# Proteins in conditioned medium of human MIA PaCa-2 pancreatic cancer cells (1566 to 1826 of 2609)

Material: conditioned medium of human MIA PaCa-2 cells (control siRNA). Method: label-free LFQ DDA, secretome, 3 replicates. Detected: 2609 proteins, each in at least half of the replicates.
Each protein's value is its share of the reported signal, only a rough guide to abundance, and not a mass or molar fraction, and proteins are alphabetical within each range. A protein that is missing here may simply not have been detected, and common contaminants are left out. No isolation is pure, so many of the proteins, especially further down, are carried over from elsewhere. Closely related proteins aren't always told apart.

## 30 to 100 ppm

| gene name | accession | annotated in |
| --- | --- | --- |
| ABRACL | Q9P1F3 |  |
| AIP | O00170 | cytoplasm |
| ASMTL | O95671 |  |
| BCAT2 | O15382 | mitochondrion |
| CAVIN2 | O95810 | cytoplasm and cytosol |
| CTNNA1 | P35221 | cytoplasm and cytoskeleton |
| ESYT1 | Q9BSJ8 | endoplasmic reticulum and cell membrane |
| GABARAPL2 | P60520 | cytoplasmic vesicle and autophagosome |
| GNAI2 | P04899 | cytoplasm and cytoskeleton |
| ITGA6 | P23229 | cell membrane |
| LSM2 | Q9Y333 | nucleus |
| MGAT1 | P26572 | Golgi and cytoplasm |
| MOB1A/MOB1B | Q9H8S9 |  |
| PITPNA | Q00169 | cytoplasm and nucleus |
| POLR2E | P19388 | nucleus and nucleolus |
| PPP4R3A | Q6IN85 | cytoplasm and cytoskeleton |
| SARNP | P82979 | nucleus |
| SEMA4C | Q9C0C4 | postsynaptic density membrane and cytoplasmic vesicle |
| TIMM13 | Q9Y5L4 | mitochondrion |
| WNK1 | Q9H4A3 | cytoplasm and nucleus |

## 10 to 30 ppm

| gene name | accession | annotated in |
| --- | --- | --- |
| ACE | P12821 | cell membrane and cytoplasm |
| ADISSP | Q9GZN8 | secreted |
| AGA | P20933 | lysosome |
| AHCYL1/AHCYL2 | O43865 | endoplasmic reticulum and cytoplasm |
| AKAP8L | Q9ULX6 | nucleus and pml body |
| AKR7A2 | O43488 | mitochondrion and Golgi |
| ANXA5 | P08758 |  |
| ARF6 | P62330 | cytoplasm and cytosol |
| ARHGAP12 | Q8IWW6 |  |
| ARL2BP | Q9Y2Y0 | cytoplasm and mitochondrion |
| ASAH1 | Q13510 | lysosome and secreted |
| ATP2B4 | P23634 | cell membrane and cell projection |
| ATP5F1A | P25705 | mitochondrion and cell membrane |
| ATXN10 | Q9UBB4 | cytoplasm and perinuclear region |
| B4GALT5 | O43286 | Golgi |
| BABAM1 | Q9NWV8 | cytoplasm and nucleus |
| BAX | Q07812 | mitochondrion and cytoplasm |
| BID | P55957 | cytoplasm and mitochondrion |
| BIRC6 | Q9NR09 | Golgi and endosome |
| BRCC3 | P46736 | nucleus and cytoplasm |
| BRK1 | Q8WUW1 | cytoplasm and cytoskeleton |
| C1S | P09871 | secreted and cell surface |
| CASK | O14936 | nucleus and cytoplasm |
| CAV1 | Q03135 | Golgi and cell membrane |
| CD2AP | Q9Y5K6 | cytoplasm and cytoskeleton |
| CD58 | P19256 | cell membrane |
| CDC73 | Q6P1J9 | nucleus |
| CDK1 | P06493 | nucleus and cytoplasm |
| CDK5RAP3 | Q96JB5 | endoplasmic reticulum and cytoplasm |
| CFDP1 | Q9UEE9 | chromosome and centromere |
| CHCHD2/CHCHD2P9 | Q9Y6H1 | nucleus and mitochondrion |
| CHCHD4 | Q8N4Q1 | mitochondrion |
| CHST14 | Q8NCH0 | Golgi |
| CHST3 | Q7LGC8 | Golgi |
| CIAO1 | O76071 | cytoplasm |
| CLEC3B | P05452 | secreted |
| COL1A1 | P02452 | secreted and extracellular space |
| COL4A1 | P02462 | secreted and extracellular space |
| COPZ1 | P61923 | cytoplasm and Golgi |
| CPSF1 | Q10570 | nucleus and nucleoplasm |
| CRELD2 | Q6UXH1 | endoplasmic reticulum |
| CRLF1 | O75462 | secreted |
| CRYZL1 | O95825 | early endosome |
| CS | O75390 | mitochondrion |
| CSNK2A1/CSNK2A3 | P68400 | nucleus |
| CUL3 | Q13618 | nucleus and Golgi |
| CUL5 | Q93034 | nucleus |
| CXCL16 | Q9H2A7 | cell membrane and secreted |
| CYB5B | O43169 | mitochondrion |
| DCTD | P32321 |  |
| DDR2 | Q16832 | cell membrane |
| DDX39A | O00148 | nucleus and cytoplasm |
| DHPS | P49366 |  |
| DLAT | P10515 | mitochondrion |
| DNER | Q8NFT8 | cell membrane |
| DPYD | Q12882 | cytoplasm |
| DYNC1LI1 | Q9Y6G9 | cytoplasm and chromosome |
| EBNA1BP2 | Q99848 | nucleus and nucleolus |
| EDC4 | Q6P2E9 | cytoplasm and p-body |
| EIF2B2 | P49770 | cytoplasm and cytosol |
| ELP1 | O95163 | cytoplasm and nucleus |
| EML2 | O95834 | cytoplasm and cytoskeleton |
| ENG | P17813 | cell membrane |
| ERC1 | Q8IUD2 | cytoplasm and cytoskeleton |
| EXOSC9 | Q06265 | cytoplasm and nucleus |
| F13A1 | P00488 | cytoplasm and secreted |
| FAU | P62861 | cytoplasm and nucleus |
| FBN1 | P35555 | secreted and extracellular space |
| FBXO2 | Q9UK22 | cytoplasm and microsome membrane |
| FHL1 | Q13642 | cytoplasm and nucleus |
| FHL2 | Q14192 | cytoplasm and nucleus |
| FKBP15 | Q5T1M5 | cytoplasm and cell projection |
| FKBP2 | P26885 | endoplasmic reticulum |
| FNBP4 | Q8N3X1 |  |
| FNIP1 | Q8TF40 | lysosome and cytoplasm |
| GALC | P54803 | lysosome |
| GALNT7 | Q86SF2 | Golgi |
| GAPVD1 | Q14C86 | membrane and endosome |
| GID8 | Q9NWU2 | cytoplasm and nucleus |
| GINS3 | Q9BRX5 | nucleus and chromosome |
| GINS4 | Q9BRT9 | nucleus and chromosome |
| GIPC1 | O14908 | cytoplasm and membrane |
| GMPR2 | Q9P2T1 |  |
| GNAS | P63092 | cell membrane |
| GNE | Q9Y223 | cytoplasm and cytosol |
| GNG12 | Q9UBI6 | cell membrane |
| GNG5 | P63218 | cell membrane |
| GNPNAT1 | Q96EK6 | Golgi and endosome membrane |
| GOLIM4 | O00461 | Golgi and endosome membrane |
| GPHN | Q9NQX3 | postsynaptic cell membrane and cell membrane |
| GPRC5A | Q8NFJ5 | cell membrane and cytoplasmic vesicle membrane |
| GRWD1 | Q9BQ67 | nucleus and nucleolus |
| GYS1 | P13807 |  |
| HAGH | Q16775 | mitochondrion and cytoplasm |
| HLA-C | P10321 | cell membrane and endoplasmic reticulum |
| HMOX2 | P30519 | microsome membrane and endoplasmic reticulum |
| HNRNPUL1 | Q9BUJ2 | nucleus |
| HOOK3 | Q86VS8 | cytoplasm and cytoskeleton |
| HSPA14 | Q0VDF9 | cytoplasm and cytosol |
| IARS2 | Q9NSE4 | mitochondrion |
| IDI1 | Q13907 | peroxisome |
| IFIT1 | P09914 | cytoplasm |
| IFIT3 | O14879 | cytoplasm and mitochondrion |
| IGBP1 | P78318 | cytoplasm |
| IL6ST | P40189 | cell membrane and secreted |
| IMMT | Q16891 | mitochondrion |
| IPO11 | Q9UI26 | cytoplasm and nucleus |
| IPO4 | Q8TEX9 | cytoplasm and nucleus |
| ITGAV | P06756 | cell membrane and cell junction |
| ITGB4 | P16144 | cell membrane and cell junction |
| ITM2B | Q9Y287 | Golgi and cell membrane |
| ITPA | Q9BY32 | cytoplasm |
| ITSN1 | Q15811 | endomembrane system and synapse |
| JAM3 | Q9BX67 | cell membrane and cell junction |
| KCT2 | Q8NC54 | membrane |
| KIF11 | P52732 | cytoplasm and cytoskeleton |
| KPNA6/KPNA5 | O60684 |  |
| KYAT3 | Q6YP21 |  |
| LAMTOR5 | O43504 | lysosome and cytoplasm |
| LEO1 | Q8WVC0 | nucleus |
| LRPAP1 | P30533 | rough endoplasmic reticulum lumen and endoplasmic reticulum |
| LSM3 | P62310 | nucleus |
| LSM8 | O95777 | nucleus |
| LUC7L | Q9NQ29 |  |
| LYN | P07948 | cell membrane and nucleus |
| LZIC | Q8WZA0 |  |
| MANEAL | Q5VSG8 | Golgi |
| MAP2K1 | Q02750 | cytoplasm and cytoskeleton |
| MAP2K2 | P36507 | cytoplasm and membrane |
| MBD3 | O95983 | nucleus and chromosome |
| MENT | Q9BUN1 | secreted |
| MET | P08581 | membrane and secreted |
| MTDH | Q86UE4 | endoplasmic reticulum and nucleus |
| NAGA | P17050 | lysosome |
| NDUFAB1 | O14561 | mitochondrion |
| NECAP2 | Q9NVZ3 | cytoplasmic vesicle and clathrin-coated vesicle membrane |
| NECTIN1 | Q15223 | cell membrane and cell junction |
| NIT2 | Q9NQR4 | cytoplasm |
| NMB | P08949 | secreted and cell projection |
| NPDC1 | Q9NQX5 | membrane |
| NTN1 | O95631 | secreted and cytoplasm |
| NUP93 | Q8N1F7 | nucleus and nuclear pore complex |
| OGA | O60502 | nucleus and cytoplasm |
| OS9 | Q13438 | endoplasmic reticulum |
| PACSIN3 | Q9UKS6 | cytoplasm and cell membrane |
| PAK1IP1 | Q9NWT1 | nucleus and nucleolus |
| PALM | O75781 | cell membrane and cell projection |
| PDCD10 | Q9BUL8 | cytoplasm and Golgi |
| PFDN4 | Q9NQP4 | nucleus and cytoplasm |
| PHF6 | Q8IWS0 | nucleus and nucleolus |
| PIN1 | Q13526 | nucleus and cytoplasm |
| PLXNA1 | Q9UIW2 | cell membrane |
| PNPO | Q9NVS9 |  |
| POFUT1 | Q9H488 | endoplasmic reticulum |
| POLR1G | O15446 | nucleus and nucleolus |
| PPP3R1 | P63098 | cytoplasm and cytosol |
| PPP4C | P60510 | cytoplasm and nucleus |
| PPP6R3 | Q5H9R7 | cytoplasm and nucleus |
| PPWD1 | Q96BP3 | nucleus |
| PRPF4 | O43172 | nucleus |
| PRPS2 | P11908 |  |
| PRPSAP2 | O60256 |  |
| PRRC2A | P48634 | cytoplasm and nucleus |
| PSMF1 | Q92530 | cytoplasm and endoplasmic reticulum |
| PUDP | Q08623 |  |
| PUS7 | Q96PZ0 | nucleus |
| PYCR3 | Q53H96 | cytoplasm |
| QPCT | Q16769 | secreted |
| RAE1 | P78406 | cytoplasm and nucleus |
| RALA | P11233 | cell membrane and cleavage furrow |
| RBFOX1 | I3L1D4 |  |
| RBKS | Q9H477 | cytoplasm and nucleus |
| RBM28 | Q9NW13 | nucleus and nucleolus |
| RBM4/RBM4B | Q9BWF3 | nucleus and nucleolus |
| RGS10 | O43665 | cytoplasm and cytosol |
| RPL14 | P50914 | cytoplasm |
| RPL28 | P46779 | cytoplasm |
| RPL34 | P49207 | cytoplasm and cytosol |
| RPL37A | P61513 | cytoplasm |
| RPL38 | P63173 | cytoplasm |
| RRAGC/RRAGD | Q9HB90 | cytoplasm and nucleus |
| RTN4RL1 | Q86UN2 | cell membrane and membrane raft |
| SCRN3 | Q0VDG4 |  |
| SEMA4D | Q92854 | cell membrane |
| SEMA6B | Q9H3T3 | cell membrane |
| SEPTIN8 | Q92599 | cytoplasm and cytoskeleton |
| SHMT2 | P34897 | mitochondrion and cytoplasm |
| SIRPA/SIRPB1 | P78324 | membrane |
| SLC16A1 | P53985 | cell membrane and basolateral cell membrane |
| SLC1A5 | Q15758 | cell membrane and melanosome |
| SLC39A6 | Q13433 | cell membrane and cell projection |
| SMARCC2 | Q8TAQ2 | nucleus |
| SMPD1 | P17405 | lysosome and lipid droplet |
| SNAP23 | O00161 | cell membrane and synapse |
| SNRNP40 | Q96DI7 | nucleus |
| SNX2 | O60749 | early endosome membrane and cell projection |
| SNX5 | Q9Y5X3 | endosome and early endosome |
| SNX6 | Q9UNH7 | early endosome and early endosome membrane |
| SPATS2L | Q9NUQ6 | cytoplasm and nucleus |
| SPR | P35270 | cytoplasm |
| SRA1 | Q9HD15 | nucleus and cytoplasm |
| SREK1 | Q8WXA9 | nucleus |
| SRSF11 | Q05519 | nucleus |
| STAG2 | Q8N3U4 | nucleus and chromosome |
| STAU1 | O95793 | cytoplasm and rough endoplasmic reticulum |
| STC1 | P52823 | secreted |
| STK26 | Q9P289 | cytoplasm and Golgi |
| STX12 | Q86Y82 | endosome membrane and Golgi |
| SUMF2 | Q8NBJ7 | endoplasmic reticulum |
| SYNM | O15061 | cytoplasm and cytoskeleton |
| TBCD | Q9BTW9 | cell junction and tight junction |
| TCEAL4 | Q96EI5 | nucleus |
| THOC3 | Q96J01 | nucleus |
| THUMPD1 | Q9NXG2 |  |
| TIMM8A | O60220 | mitochondrion |
| TKFC | Q3LXA3 |  |
| TMED4 | Q7Z7H5 | endoplasmic reticulum |
| TNFRSF1B | P20333 | cell membrane and secreted |
| TOLLIP | Q9H0E2 | cytoplasm and endosome |
| TOM1L1 | O75674 | Golgi and endosome membrane |
| TPD52 | P55327 |  |
| TRAPPC3 | O43617 | Golgi and endoplasmic reticulum |
| TRIP6 | Q15654 | cytoplasm and cytoskeleton |
| TUBB4A | P04350 | cytoplasm and cytoskeleton |
| TXLNG | Q9NUQ3 | nucleus and cytoplasm |
| TXNL4A | P83876 | nucleus |
| UBE2H | P62256 |  |
| UBE2V2 | Q15819 |  |
| UBLCP1 | Q8WVY7 | nucleus |
| UBXN1 | Q04323 | cytoplasm |
| UGGT1 | Q9NYU2 | endoplasmic reticulum |
| UHRF1 | Q96T88 | nucleus |
| UMPS | P11172 |  |
| UQCRH | P07919 | mitochondrion |
| VIRMA | Q69YN4 | nucleus and nucleoplasm |
| VPS4A | Q9UN37 | late endosome membrane and midbody |
| WBP2 | Q969T9 | cytoplasm and nucleus |
| WTAP | Q15007 | nucleus and nucleoplasm |
| XRCC4 | Q13426 | nucleus and chromosome |
| YBX3 | P16989 | cytoplasm and nucleus |
| ZW10 | O43264 | cytoplasm and endoplasmic reticulum |